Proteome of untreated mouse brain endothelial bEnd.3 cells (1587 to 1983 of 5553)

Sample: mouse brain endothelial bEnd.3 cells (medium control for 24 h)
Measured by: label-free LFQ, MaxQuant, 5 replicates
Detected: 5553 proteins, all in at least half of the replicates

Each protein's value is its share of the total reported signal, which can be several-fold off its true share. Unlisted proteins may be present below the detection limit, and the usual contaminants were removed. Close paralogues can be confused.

rank,gene,description,share (ppm),found in
1587,Dnajc3,DnaJ homolog subfamily C member 3,99,5/5
1588,Ndufs2,"NADH dehydrogenase [ubiquinone] iron-sulfur protein 2, mitochondrial",99,5/5
1589,Lnpep,Leucyl-cystinyl aminopeptidase,98,5/5
1590,Tomm40,Mitochondrial import receptor subunit TOM40 homolog,98,5/5
1591,Dennd3,DENN domain-containing protein 3,98,5/5
1592,Fmnl3,Formin-like protein 3,98,5/5
1593,Prkaa1,5'-AMP-activated protein kinase catalytic subunit alpha-1,98,5/5
1594,Heatr1,HEAT repeat-containing protein 1,98,5/5
1595,Dut,Deoxyuridine 5'-triphosphate nucleotidohydrolase,98,5/5
1596,Grcc10,Protein C10,97,5/5
1597,Prkra,Interferon-inducible double-stranded RNA-dependent protein kinase activator A,97,5/5
1598,Mcts1,Malignant T-cell-amplified sequence 1,97,5/5
1599,Sec16a,Protein transport protein Sec16A,97,5/5
1600,Prpf4,U4/U6 small nuclear ribonucleoprotein Prp4,97,5/5
1601,Aip,AH receptor-interacting protein,97,5/5
1602,Xpo7,Exportin-7,97,5/5
1603,Acadsb,"Short/branched chain specific acyl-CoA dehydrogenase, mitochondrial",97,5/5
1604,Jcad,Junctional cadherin 5-associated protein,96,5/5
1605,Map2k2,Dual specificity mitogen-activated protein kinase kinase 2,96,5/5
1606,Tomm22,Mitochondrial import receptor subunit TOM22 homolog,96,5/5
1607,Babam2,BRISC and BRCA1-A complex member 2,96,5/5
1608,Prpf31,U4/U6 small nuclear ribonucleoprotein Prp31,96,5/5
1609,Zzef1,Zinc finger ZZ-type and EF-hand domain-containing protein 1,96,5/5
1610,Pdcl3,Phosducin-like protein 3,96,5/5
1611,Pepd,Xaa-Pro dipeptidase,96,5/5
1612,Vps13d,Vacuolar protein sorting 13D,96,5/5
1613,Rcn1,Reticulocalbin-1,95,5/5
1614,Ndufs3,"NADH dehydrogenase [ubiquinone] iron-sulfur protein 3, mitochondrial",95,5/5
1615,Pdlim4,PDZ and LIM domain protein 4,95,5/5
1616,Dhrs1,Dehydrogenase/reductase SDR family member 1,95,5/5
1617,Drg2,Developmentally-regulated GTP-binding protein 2,95,5/5
1618,Gcc2,GRIP and coiled-coil domain-containing protein 2,95,5/5
1619,Gng12,Guanine nucleotide-binding protein G(I)/G(S)/G(O) subunit gamma-12,95,5/5
1620,Dcxr,L-xylulose reductase,95,5/5
1621,Anp32e,Acidic leucine-rich nuclear phosphoprotein 32 family member E,94,5/5
1622,Mesd,LRP chaperone MESD,94,5/5
1623,Tbc1d9b,TBC1 domain family member 9B,94,5/5
1624,Tecr,Very-long-chain enoyl-CoA reductase,94,5/5
1625,Hmgcl,"Hydroxymethylglutaryl-CoA lyase, mitochondrial",94,5/5
1626,Acyp1,Acylphosphatase-1,94,5/5
1627,Ccar2,Cell cycle and apoptosis regulator protein 2,94,5/5
1628,Csad,Cysteine sulfinic acid decarboxylase,94,5/5
1629,Cherp,Calcium homeostasis endoplasmic reticulum protein,94,5/5
1630,Sntb2,Beta-2-syntrophin,94,5/5
1631,Me2,"NAD-dependent malic enzyme, mitochondrial",94,5/5
1632,Ctnnbl1,Beta-catenin-like protein 1,94,5/5
1633,Metap1,Methionine aminopeptidase 1,94,5/5
1634,Prex2,"Phosphatidylinositol 3,4,5-trisphosphate-dependent Rac exchanger 2 protein",94,5/5
1635,Nufip2,FMR1-interacting protein NUFIP2,93,5/5
1636,Prpf3,U4/U6 small nuclear ribonucleoprotein Prp3,93,5/5
1637,Mtatp8,ATP synthase F(0) complex subunit 8,93,5/5
1638,Ciapin1,Anamorsin,93,5/5
1639,Cttnbp2nl,CTTNBP2 N-terminal-like protein,93,5/5
1640,Gpx4,Phospholipid hydroperoxide glutathione peroxidase GPX4,93,5/5
1641,Msrb3,"Methionine-R-sulfoxide reductase B3, mitochondrial",93,5/5
1642,Npc2,NPC intracellular cholesterol transporter 2,93,5/5
1643,Samhd1,Deoxynucleoside triphosphate triphosphohydrolase SAMHD1,92,5/5
1644,Pc,"Pyruvate carboxylase, mitochondrial",92,5/5
1645,Tiprl,TIP41-like protein,92,5/5
1646,Ifit1,Antiviral innate immune response effector IFIT1,92,5/5
1647,Arhgap17,Rho GTPase-activating protein 17,92,5/5
1648,Ech1,"Delta(3,5)-Delta(2,4)-dienoyl-CoA isomerase, mitochondrial",92,5/5
1649,Sf1,Splicing factor 1,92,5/5
1650,Cpne3,Copine-3,92,5/5
1651,Ndufa9,"NADH dehydrogenase [ubiquinone] 1 alpha subcomplex subunit 9, mitochondrial",92,5/5
1652,Ddx18,ATP-dependent RNA helicase DDX18,92,5/5
1653,Myadm,Myeloid-associated differentiation marker,92,5/5
1654,Rab5b,Ras-related protein Rab-5B,92,5/5
1655,Fkbp8,Peptidyl-prolyl cis-trans isomerase FKBP8,92,5/5
1656,Rbms2,"RNA-binding motif, single-stranded-interacting protein 2",92,5/5
1657,Stxbp1,Syntaxin-binding protein 1,92,5/5
1658,Sumo1,Small ubiquitin-related modifier 1,91,5/5
1659,Sec61b,Protein transport protein Sec61 subunit beta,91,5/5
1660,Stk24,Serine/threonine-protein kinase 24,91,5/5
1661,Nek7,Serine/threonine-protein kinase Nek7,91,5/5
1662,Tra2b,Transformer-2 protein homolog beta,91,5/5
1663,Asph,Aspartyl/asparaginyl beta-hydroxylase,91,5/5
1664,Trmt112,Multifunctional methyltransferase subunit TRM112-like protein,91,5/5
1665,Nifk,MKI67 FHA domain-interacting nucleolar phosphoprotein,91,5/5
1666,Ncbp1,Nuclear cap-binding protein subunit 1,90,5/5
1667,Srp14,Signal recognition particle 14 kDa protein,90,5/5
1668,Caskin2,Caskin-2,90,5/5
1669,Snap29,Synaptosomal-associated protein 29,90,5/5
1670,Eif2b2,Translation initiation factor eIF2B subunit beta,90,5/5
1671,Ctnna2,Catenin alpha-2,90,4/5
1672,Gnl3,Guanine nucleotide-binding protein-like 3,90,5/5
1673,Cdk5,Cyclin-dependent kinase 5,90,5/5
1674,Prkag1,5'-AMP-activated protein kinase subunit gamma-1,90,5/5
1675,Nipsnap1,Protein NipSnap homolog 1,90,5/5
1676,Hdgfl2,Hepatoma-derived growth factor-related protein 2,90,5/5
1677,Gapvd1,GTPase-activating protein and VPS9 domain-containing protein 1,90,5/5
1678,Hibch,"3-hydroxyisobutyryl-CoA hydrolase, mitochondrial",90,5/5
1679,Pfkp,"ATP-dependent 6-phosphofructokinase, platelet type",89,5/5
1680,Scamp3,Secretory carrier-associated membrane protein 3,89,5/5
1681,Gns,N-acetylglucosamine-6-sulfatase,89,5/5
1682,Dynlt1,Dynein light chain Tctex-type 1,89,5/5
1683,Ncstn,Nicastrin,89,5/5
1684,Pum2,Pumilio homolog 2,89,5/5
1685,Npm3,Nucleoplasmin-3,89,5/5
1686,Pcca,"Propionyl-CoA carboxylase alpha chain, mitochondrial",89,5/5
1687,Rab21,Ras-related protein Rab-21,89,5/5
1688,Tpp1,Tripeptidyl-peptidase 1,89,5/5
1689,Mia3,Transport and Golgi organization protein 1 homolog,89,5/5
1690,Strn,Striatin,89,5/5
1691,Entpd1,Ectonucleoside triphosphate diphosphohydrolase 1,89,5/5
1692,Eci2,Enoyl-CoA delta isomerase 2,88,5/5
1693,Top2a,DNA topoisomerase 2-alpha,88,5/5
1694,Gclc,Glutamate--cysteine ligase catalytic subunit,88,5/5
1695,Pip4k2b,Phosphatidylinositol 5-phosphate 4-kinase type-2 beta,88,5/5
1696,Yes1,Tyrosine-protein kinase Yes,88,5/5
1697,Paip1,Polyadenylate-binding protein-interacting protein 1,88,5/5
1698,Lama5,Laminin subunit alpha-5,88,5/5
1699,Rbm8a,RNA-binding protein 8A,88,5/5
1700,Poglut3,Protein O-glucosyltransferase 3,88,5/5
1701,Zc3h7b,Zinc finger CCCH type containing 7B,88,5/5
1702,Coasy,Bifunctional coenzyme A synthase,88,5/5
1703,Nt5c,"5'(3')-deoxyribonucleotidase, cytosolic type",88,5/5
1704,Homer3,Homer protein homolog 3,87,5/5
1705,Atp7a,Copper-transporting ATPase 1,87,5/5
1706,Pfdn5,Prefoldin subunit 5,87,5/5
1707,Scpep1,Retinoid-inducible serine carboxypeptidase,87,5/5
1708,Gstt3,glutathione transferase,87,5/5
1709,Mtmr12,Myotubularin-related protein 12,87,5/5
1710,Fah,Fumarylacetoacetase,87,5/5
1711,Cda,Cytidine deaminase,87,5/5
1712,Nck1,SH2/SH3 adapter protein Nck1,86,5/5
1713,Nit2,Omega-amidase NIT2,86,5/5
1714,Crim1,Cysteine-rich motor neuron 1 protein,86,5/5
1715,Apbb2,Amyloid beta precursor protein binding family B member 2,86,5/5
1716,Nln,"Neurolysin, mitochondrial",86,5/5
1717,Vta1,Vacuolar protein sorting-associated protein VTA1 homolog,86,5/5
1718,Cluh,Clustered mitochondria protein homolog,86,5/5
1719,Naa25,"N-alpha-acetyltransferase 25, NatB auxiliary subunit",86,5/5
1720,Cd93,Complement component C1q receptor,86,5/5
1721,Slc12a4,Solute carrier family 12 member 4,86,5/5
1722,Arl1,ADP-ribosylation factor-like protein 1,86,5/5
1723,Nudcd2,NudC domain-containing protein 2,86,5/5
1724,Srm,Spermidine synthase,86,5/5
1725,Ddx39a,ATP-dependent RNA helicase DDX39A,85,5/5
1726,Cbr3,Carbonyl reductase [NADPH] 3,85,5/5
1727,Cdk5rap3,CDK5 regulatory subunit-associated protein 3,85,5/5
1728,Pde2a,"cGMP-dependent 3',5'-cyclic phosphodiesterase",85,5/5
1729,Anp32b,Acidic leucine-rich nuclear phosphoprotein 32 family member B,85,5/5
1730,Mdp1,Magnesium-dependent phosphatase 1,85,5/5
1731,Fam98a,Protein FAM98A,85,5/5
1732,Acvrl1,Activin receptor type-1-like,84,5/5
1733,Bckdha,"2-oxoisovalerate dehydrogenase subunit alpha, mitochondrial",84,5/5
1734,Nucks1,Nuclear ubiquitous casein and cyclin-dependent kinase substrate 1,84,5/5
1735,Slc44a2,Choline transporter-like protein 2,84,5/5
1736,Rpl35,Large ribosomal subunit protein uL29,84,3/5
1737,Hycc1,Hyccin,84,5/5
1738,Dhx30,ATP-dependent RNA helicase DHX30,84,5/5
1739,Itpa,Inosine triphosphate pyrophosphatase,84,5/5
1740,Sdf2,Stromal cell-derived factor 2,84,5/5
1741,Tex264,Testis-expressed protein 264 homolog,84,5/5
1742,Snx5,Sorting nexin-5,84,5/5
1743,Vamp8,Vesicle-associated membrane protein 8,84,5/5
1744,Map3k20,Mitogen-activated protein kinase kinase kinase 20,83,5/5
1745,Acap2,"Arf-GAP with coiled-coil, ANK repeat and PH domain-containing protein 2",83,5/5
1746,Pofut1,GDP-fucose protein O-fucosyltransferase 1,83,5/5
1747,Naa10,N-alpha-acetyltransferase 10,83,5/5
1748,Coa3,"Cytochrome c oxidase assembly factor 3 homolog, mitochondrial",83,5/5
1749,Vps35l,VPS35 endosomal protein-sorting factor-like,83,5/5
1750,Pde4dip,Myomegalin,83,3/5
1751,Adprh,ADP-ribosylhydrolase ARH1,83,5/5
1752,Ube3c,Ubiquitin-protein ligase E3C,83,5/5
1753,Exosc10,Exosome complex component 10,83,5/5
1754,Map4k4,Mitogen-activated protein kinase kinase kinase kinase 4,83,5/5
1755,Usp47,Ubiquitin carboxyl-terminal hydrolase 47,82,5/5
1756,Sik3,Serine/threonine-protein kinase SIK3,82,5/5
1757,Abcg2,Broad substrate specificity ATP-binding cassette transporter ABCG2,82,5/5
1758,Nup107,Nuclear pore complex protein Nup107,82,5/5
1759,Hspa14,Heat shock 70 kDa protein 14,82,5/5
1760,Gja5,Gap junction alpha-5 protein,82,5/5
1761,Clptm1,Putative lipid scramblase CLPTM1,82,5/5
1762,Prpsap1,Phosphoribosyl pyrophosphate synthase-associated protein 1,82,5/5
1763,Lig1,DNA ligase 1,82,5/5
1764,Cdc16,Cell division cycle protein 16 homolog,82,5/5
1765,Fli1,Friend leukemia integration 1 transcription factor,82,5/5
1766,Lsm8,U6 snRNA-associated Sm-like protein LSm8,81,5/5
1767,Eif2b5,Translation initiation factor eIF2B subunit epsilon,81,5/5
1768,Bsg,Basigin,81,5/5
1769,Pdcd10,Programmed cell death protein 10,81,5/5
1770,Parvb,Beta-parvin,81,5/5
1771,Chmp5,Charged multivesicular body protein 5,81,5/5
1772,Osgep,tRNA N6-adenosine threonylcarbamoyltransferase,81,5/5
1773,Mmrn2,Multimerin-2,81,5/5
1774,Dnajc7,DnaJ homolog subfamily C member 7,81,5/5
1775,Vac14,Protein VAC14 homolog,81,5/5
1776,Scyl1,N-terminal kinase-like protein,81,5/5
1777,Hmgn2,Non-histone chromosomal protein HMG-17,80,5/5
1778,Kgd4,Alpha-ketoglutarate dehydrogenase component 4,80,5/5
1779,Itprid2,Protein ITPRID2,80,5/5
1780,Fabp4,"Fatty acid-binding protein, adipocyte",80,5/5
1781,Ilvbl,2-hydroxyacyl-CoA lyase 2,80,5/5
1782,Ssr1,Translocon-associated protein subunit alpha,80,5/5
1783,Pdcd4,Programmed cell death protein 4,80,5/5
1784,Stub1,E3 ubiquitin-protein ligase CHIP,80,5/5
1785,Faf2,FAS-associated factor 2,80,5/5
1786,Trim16,Tripartite motif-containing protein 16,80,5/5
1787,Man2b2,Epididymis-specific alpha-mannosidase,79,5/5
1788,Celf1,CUGBP Elav-like family member 1,79,5/5
1789,Lsm2,U6 snRNA-associated Sm-like protein LSm2,79,5/5
1790,Map2k3,Dual specificity mitogen-activated protein kinase kinase 3,79,5/5
1791,Mtx2,Metaxin-2,79,5/5
1792,Golga2,Golgin subfamily A member 2,79,5/5
1793,Polr2e,"DNA-directed RNA polymerases I, II, and III subunit RPABC1",79,5/5
1794,Mki67,Proliferation marker protein Ki-67,78,5/5
1795,Gatad2a,Transcriptional repressor p66 alpha,78,5/5
1796,Pfdn6,Prefoldin subunit 6,78,5/5
1797,Sec24d,"SEC24 homolog D, COPII coat complex component",78,5/5
1798,Sacs,Sacsin,78,5/5
1799,Prmt5,Protein arginine N-methyltransferase 5,78,5/5
1800,Bag3,BAG family molecular chaperone regulator 3,78,5/5
1801,Ebna1bp2,Probable rRNA-processing protein EBP2,78,5/5
1802,Lmo7,LIM domain only 7,78,5/5
1803,Abhd14b,Putative protein-lysine deacylase ABHD14B,78,5/5
1804,Tmed7,Transmembrane emp24 domain-containing protein 7,78,5/5
1805,Sumf2,Inactive C-alpha-formylglycine-generating enzyme 2,78,5/5
1806,Isg15,Ubiquitin-like protein ISG15,78,5/5
1807,Atp5f1e,"ATP synthase F(1) complex subunit epsilon, mitochondrial",78,5/5
1808,Dhx29,ATP-dependent RNA helicase DHX29,77,5/5
1809,Pigs,GPI-anchor transamidase component PIGS,77,5/5
1810,Tmed5,Transmembrane emp24 domain-containing protein 5,77,5/5
1811,Thumpd1,THUMP domain-containing protein 1,77,5/5
1812,Raet1b,Retinoic acid early-inducible protein 1-beta,77,5/5
1813,Sec24a,"SEC24 homolog A, COPII coat complex component",77,5/5
1814,Eif2d,Eukaryotic translation initiation factor 2D,77,5/5
1815,Cd151,CD151 antigen,77,5/5
1816,Tmco1,Calcium load-activated calcium channel,77,5/5
1817,Lactb2,Endoribonuclease LACTB2,77,5/5
1818,Slc25a25/Slc25a23,Mitochondrial adenyl nucleotide antiporter SLC25A25,77,5/5
1819,Pus7,Pseudouridylate synthase 7 homolog,77,5/5
1820,Eif1ax,"Eukaryotic translation initiation factor 1A, X-chromosomal",77,5/5
1821,Cnpy4,Protein canopy homolog 4,77,5/5
1822,Kif2a,Kinesin-like protein KIF2A,77,5/5
1823,Hypk,Huntingtin-interacting protein K,77,5/5
1824,Ylpm1,YLP motif-containing protein 1,76,5/5
1825,Prkab1,5'-AMP-activated protein kinase subunit beta-1,76,5/5
1826,Rbm28,RNA-binding protein 28,76,5/5
1827,Anapc2,Anaphase-promoting complex subunit 2,76,5/5
1828,Apeh,Acylamino-acid-releasing enzyme,76,5/5
1829,Rbm4,RNA-binding protein 4,76,5/5
1830,Pgm2l1,"Glucose 1,6-bisphosphate synthase",76,5/5
1831,Plekho2,Pleckstrin homology domain-containing family O member 2,76,5/5
1832,Zw10,Centromere/kinetochore protein zw10 homolog,76,5/5
1833,Brox,BRO1 domain-containing protein BROX,76,5/5
1834,Mdn1,Midasin,76,5/5
1835,Prr14,Proline-rich protein 14,76,5/5
1836,Gss,Glutathione synthetase,75,5/5
1837,Plcb3,"1-phosphatidylinositol 4,5-bisphosphate phosphodiesterase beta-3",75,5/5
1838,Crtap,Cartilage-associated protein,75,5/5
1839,Lamp1,Lysosome-associated membrane glycoprotein 1,75,5/5
1840,Psph,Phosphoserine phosphatase,75,5/5
1841,Uqcr10,Cytochrome b-c1 complex subunit 9,75,5/5
1842,Rrp12,RRP12-like protein,75,5/5
1843,Asns,Asparagine synthetase [glutamine-hydrolyzing],75,5/5
1844,Wbp11,WW domain-binding protein 11,75,5/5
1845,Aak1,AP2-associated protein kinase 1,75,5/5
1846,Lyar,Cell growth-regulating nucleolar protein,75,5/5
1847,Dapk3,Death-associated protein kinase 3,75,5/5
1848,Itpr1,"Inositol 1,4,5-trisphosphate-gated calcium channel ITPR1",75,5/5
1849,Wasf2,Actin-binding protein WASF2,75,5/5
1850,Plrg1,Pleiotropic regulator 1,75,5/5
1851,Acy1,Aminoacylase-1,75,5/5
1852,Srpk2,SRSF protein kinase 2,75,5/5
1853,Tubg1/Tubg2,Tubulin gamma-1 chain,75,5/5
1854,Czib,CXXC motif containing zinc binding protein,75,5/5
1855,Gfm1,"Elongation factor G, mitochondrial",75,5/5
1856,Rbm10,RNA-binding protein 10,75,5/5
1857,Preb,Guanine nucleotide-exchange factor SEC12,75,5/5
1858,Gnl1,Guanine nucleotide-binding protein-like 1,75,5/5
1859,Pura,Transcriptional activator protein Pur-alpha,74,5/5
1860,Clpx,"ATP-dependent clpX-like chaperone, mitochondrial",74,5/5
1861,Nvl,Nuclear valosin-containing protein-like,74,5/5
1862,Ipo11,Importin-11,74,5/5
1863,Tpd52,Tumor protein D52,74,5/5
1864,Ddx3y,ATP-dependent RNA helicase DDX3Y,74,5/5
1865,Actr10,Actin-related protein 10,74,5/5
1866,Nelfcd,Negative elongation factor D,74,5/5
1867,Atg3,Ubiquitin-like-conjugating enzyme ATG3,73,5/5
1868,Golga5,Golgin subfamily A member 5,73,5/5
1869,Znf326,DBIRD complex subunit ZNF326,73,5/5
1870,Smarca4,SWI/SNF-related matrix-associated actin-dependent regulator of chromatin subfamily A member 4,73,5/5
1871,Tmem109,Voltage-gated monoatomic cation channel TMEM109,73,4/5
1872,Trappc3,Trafficking protein particle complex subunit 3,73,5/5
1873,Klc2,Kinesin light chain 2,73,5/5
1874,Ppp3r1,Calcineurin subunit B type 1,73,5/5
1875,Pald1,Paladin,73,5/5
1876,Cmas,N-acylneuraminate cytidylyltransferase,73,5/5
1877,Lypla1,Acyl-protein thioesterase 1,73,5/5
1878,Mat2b,Methionine adenosyltransferase 2 subunit beta,73,5/5
1879,Acox3,Peroxisomal acyl-coenzyme A oxidase 3,73,5/5
1880,Vps36,Vacuolar protein-sorting-associated protein 36,72,5/5
1881,Akap9,A-kinase anchor protein 9,72,5/5
1882,Jpt1,Jupiter microtubule associated homolog 1,72,5/5
1883,Nisch,Nischarin,72,5/5
1884,Nhp2,H/ACA ribonucleoprotein complex subunit 2,72,5/5
1885,Micall2,MICAL-like protein 2,72,5/5
1886,Pfdn1,Prefoldin subunit 1,72,5/5
1887,Peak1,Inactive tyrosine-protein kinase PEAK1,72,5/5
1888,Gpx1,Glutathione peroxidase 1,72,5/5
1889,Micall1,MICAL-like protein 1,72,5/5
1890,Shroom4,Protein Shroom4,72,5/5
1891,Mogs,Mannosyl-oligosaccharide glucosidase,72,5/5
1892,Lsm6,U6 snRNA-associated Sm-like protein LSm6,72,5/5
1893,Bles03,UPF0696 protein C11orf68 homolog,72,5/5
1894,Eif2b3,Translation initiation factor eIF2B subunit gamma,72,5/5
1895,Dad1,Dolichyl-diphosphooligosaccharide--protein glycosyltransferase subunit DAD1,72,5/5
1896,Clasp1,CLIP-associating protein 1,72,5/5
1897,Rela,Transcription factor p65,72,5/5
1898,Aldh3a2,Aldehyde dehydrogenase family 3 member A2,71,5/5
1899,Ociad2,OCIA domain-containing protein 2,71,5/5
1900,Fkbp2,Peptidyl-prolyl cis-trans isomerase FKBP2,71,5/5
1901,Unc45a,Protein unc-45 homolog A,71,5/5
1902,Fam162a,Protein FAM162A,71,5/5
1903,Rpl22l1,Ribosomal protein eL22-like 1,71,5/5
1904,Rps6ka4,Ribosomal protein S6 kinase alpha-4,71,5/5
1905,Ano10,Anoctamin-10,71,5/5
1906,Rragc/Rragd,Ras-related GTP-binding protein C,71,5/5
1907,Map2k4,Dual specificity mitogen-activated protein kinase kinase 4,71,5/5
1908,Gfpt1,Glutamine--fructose-6-phosphate aminotransferase [isomerizing] 1,71,5/5
1909,Elmo2,Engulfment and cell motility protein 2,71,5/5
1910,Acox1,Peroxisomal acyl-coenzyme A oxidase 1,71,5/5
1911,Dbt,"Lipoamide acyltransferase component of branched-chain alpha-keto acid dehydrogenase complex, mitochondrial",71,5/5
1912,Skic2,Superkiller complex protein 2,71,5/5
1913,Crocc,Rootletin,71,5/5
1914,Utp20,Small subunit processome component 20 homolog,71,5/5
1915,Sparc,SPARC,70,5/5
1916,Tcirg1,V-type proton ATPase subunit a,70,5/5
1917,Tmed4,Transmembrane emp24 domain-containing protein 4,70,5/5
1918,Golim4,Golgi integral membrane protein 4,70,5/5
1919,Rida,2-iminobutanoate/2-iminopropanoate deaminase,70,5/5
1920,Ufd1,Ubiquitin recognition factor in ER-associated degradation protein 1,70,5/5
1921,Msh6,DNA mismatch repair protein Msh6,70,5/5
1922,Hdhd3,Haloacid dehalogenase-like hydrolase domain-containing protein 3,70,5/5
1923,Exoc7,Exocyst complex component 7,70,5/5
1924,Tfam,"Transcription factor A, mitochondrial",70,5/5
1925,Syap1,Synapse-associated protein 1,70,5/5
1926,Rbm17,Splicing factor 45,69,5/5
1927,Tsg101,Tumor susceptibility gene 101 protein,69,5/5
1928,Ncapg,"Non-SMC condensin I complex, subunit G",69,5/5
1929,Emc8,ER membrane protein complex subunit 8,69,5/5
1930,Tra2a,Transformer-2 protein homolog alpha,69,5/5
1931,Nup54,Nuclear pore complex protein Nup54,69,5/5
1932,Ints3,Integrator complex subunit 3,69,5/5
1933,Cyp20a1,Cytochrome P450 20A1,69,5/5
1934,Ftl1,Ferritin light chain 1,69,5/5
1935,Ermp1,Endoplasmic reticulum metallopeptidase 1,69,5/5
1936,Snrk,SNF-related serine/threonine-protein kinase,69,5/5
1937,Ppt1,Palmitoyl-protein thioesterase 1,69,5/5
1938,Ppp2r5a,Serine/threonine-protein phosphatase 2A 56 kDa regulatory subunit alpha isoform,69,5/5
1939,Creld2,Protein disulfide isomerase Creld2,69,5/5
1940,Mta1,Metastasis-associated protein MTA1,69,5/5
1941,Hsd17b11,Estradiol 17-beta-dehydrogenase 11,69,5/5
1942,Igbp1,Immunoglobulin-binding protein 1,69,5/5
1943,Pkn1,Serine/threonine-protein kinase N1,69,5/5
1944,Phf5a,PHD finger-like domain-containing protein 5A,69,5/5
1945,Yap1,Transcriptional coactivator YAP1,68,5/5
1946,Tmem214,Transmembrane protein 214,68,5/5
1947,Tdrd7,Tudor domain-containing protein 7,68,5/5
1948,Wdfy3,WD repeat and FYVE domain-containing protein 3,68,5/5
1949,Wbp2,WW domain-binding protein 2,68,5/5
1950,Purb,Transcriptional regulator protein Pur-beta,68,5/5
1951,Wdr26,WD repeat-containing protein 26,68,5/5
1952,Rabep2,Rab GTPase-binding effector protein 2,68,5/5
1953,Bop1,Ribosome biogenesis protein BOP1,68,5/5
1954,Nup153,Nuclear pore complex protein Nup153,67,5/5
1955,Eif4g3,Eukaryotic translation initiation factor 4 gamma 3,67,5/5
1956,Ubxn4,UBX domain-containing protein 4,67,5/5
1957,Myl12b/Myl9,Myosin regulatory light chain 12B,67,5/5
1958,Cul2,Cullin-2,67,5/5
1959,Ppp6c,Serine/threonine-protein phosphatase 6 catalytic subunit,67,5/5
1960,Sh3pxd2a,SH3 and PX domain-containing protein 2A,67,5/5
1961,Lemd2,LEM domain-containing protein 2,67,5/5
1962,Fhl3,Four and a half LIM domains protein 3,67,5/5
1963,Eps15,Epidermal growth factor receptor substrate 15,67,5/5
1964,Tm9sf4,Transmembrane 9 superfamily member 4,67,5/5
1965,Ndufv1,"NADH dehydrogenase [ubiquinone] flavoprotein 1, mitochondrial",67,5/5
1966,Atxn10,Ataxin-10,67,5/5
1967,Tgfb1i1,Transforming growth factor beta-1-induced transcript 1 protein,67,5/5
1968,Rpf2,Ribosome production factor 2 homolog,67,5/5
1969,Atp6v1d,V-type proton ATPase subunit D,67,5/5
1970,Gosr2,Golgi SNAP receptor complex member 2,67,5/5
1971,Elp1,Elongator complex protein 1,66,5/5
1972,Nudcd3,NudC domain-containing protein 3,66,5/5
1973,Adpgk,ADP-dependent glucokinase,66,5/5
1974,Rbm12,RNA-binding protein 12,66,5/5
1975,Ankrd17,Ankyrin repeat domain-containing protein 17,66,5/5
1976,Rbm26,RNA-binding protein 26,66,5/5
1977,Nup62,Nuclear pore glycoprotein p62,66,5/5
1978,Abi1,Abl interactor 1,66,5/5
1979,Sympk,Symplekin,66,5/5
1980,Urod,Uroporphyrinogen decarboxylase,66,5/5
1981,Snap47,Synaptosomal-associated protein 47,66,5/5
1982,Mrpl37,Large ribosomal subunit protein mL37,66,5/5
1983,Impdh1,Inosine-5'-monophosphate dehydrogenase 1,66,5/5